**PE O-18:1_22:1**

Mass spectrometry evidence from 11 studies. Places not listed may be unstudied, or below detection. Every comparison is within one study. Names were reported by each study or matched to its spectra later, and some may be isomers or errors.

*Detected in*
- Abram cells (Canis lupus familiaris) [1 study]
- Angus cells (Canis lupus familiaris) [1 study]
- Bliley cells (Canis lupus familiaris) [1 study]
- C2 cells (Canis lupus familiaris) [1 study]
- CML10C2 cells (Canis lupus familiaris) [1 study]
- CML6M cells (Canis lupus familiaris) [1 study]
- CMT12 cells (Canis lupus familiaris) [1 study]
- CMT27 cells (Canis lupus familiaris) [1 study]
- CTAC cells (Canis lupus familiaris) [1 study]
- Cindy-HSA cells (Canis lupus familiaris) [1 study]
- D17 cells (Canis lupus familiaris) [1 study]
- DH82 cells (Canis lupus familiaris) [1 study]
- Den-HSA cells (Canis lupus familiaris) [1 study]
- Gracie cells (Canis lupus familiaris) [1 study]
- HMPOS cells (Canis lupus familiaris) [1 study]
- Jones cells (Canis lupus familiaris) [1 study]
- McKinley cells (Canis lupus familiaris) [1 study]
- OS24 cells (Canis lupus familiaris) [1 study]
- OSA8 cells (Canis lupus familiaris) [1 study]
- PARKS cells (Canis lupus familiaris) [1 study]
- SB cells (Canis lupus familiaris) [1 study]
- STSA-1 cells (Canis lupus familiaris) [1 study]
- Tyler1 cells (Canis lupus familiaris) [1 study]
- Tyler2 cells (Canis lupus familiaris) [1 study]
- Yamane cells (Canis lupus familiaris) [1 study]
- K562 cells (Homo sapiens) [1 study]
- blood plasma (Homo sapiens) [1 study]
- A549 cells (Homo sapiens) [1 study]
- A549 cells (Homo sapiens with Rickettsia parkeri) [1 study]
- MIA PaCa-2 cells (Homo sapiens) [1 study]
- PANC-1 cells (Homo sapiens) [1 study]
- brain (Mesocricetus auratus) [1 study]
- liver (Mus musculus) [1 study]
- bone marrow-derived macrophages (Mus musculus) [1 study]
- hippocampus (Rattus norvegicus) [1 study]

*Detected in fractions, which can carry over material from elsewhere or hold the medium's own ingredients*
- skeletal muscle, mitochondria (Mus musculus) [1 study]

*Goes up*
- LPS plus IFNγ vs untreated, in bone marrow-derived macrophages from mice: 1.8× (n=4)